**Protein phosphatase 2C homolog 1 (ptc1) in Schizosaccharomyces pombe**

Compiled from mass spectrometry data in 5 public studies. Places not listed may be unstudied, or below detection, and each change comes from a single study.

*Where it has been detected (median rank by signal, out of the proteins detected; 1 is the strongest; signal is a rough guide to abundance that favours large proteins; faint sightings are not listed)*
- cultured cells; no. 1400 of 2400 (3 studies, 720 to 1600)

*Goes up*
- thiamine (5 h, slp1 repression) vs 0 h [fission yeast p41-nmt1:slp1 cells grown in EMM]: 1.5-fold (n=4)
- phosphate-free medium for 4 h vs before starvation [Schizosaccharomyces pombe whole-cell lysates]: 1.7-fold
- phosphate-free medium for 8 h vs before starvation [Schizosaccharomyces pombe whole-cell lysates]: 2.7-fold
- phosphate-free medium for 12 h vs before starvation [Schizosaccharomyces pombe whole-cell lysates]: 2.8-fold
- phosphate-free medium for 24 h vs before starvation [Schizosaccharomyces pombe whole-cell lysates]: 2.9-fold
- phosphate starvation for 12 h vs phosphate-replete medium [culture medium of Schizosaccharomyces pombe cells grown in defined synthetic medium for 12 h]: 2.9-fold (n=3)